Cxhxorf38 (RGD1565685 protein), Rattus norvegicus

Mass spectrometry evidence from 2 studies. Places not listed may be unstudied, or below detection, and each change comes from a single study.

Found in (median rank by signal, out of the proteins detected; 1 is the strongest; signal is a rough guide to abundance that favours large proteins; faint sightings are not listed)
  spinal cord | #3800 of 7100 (1 study)
  INS-1E cells | #6500 of 10000 (1 study)

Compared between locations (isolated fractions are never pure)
  Rattus norvegicus INS-1E cells | cytoplasm vs total lysate | 2.1x higher (n=3)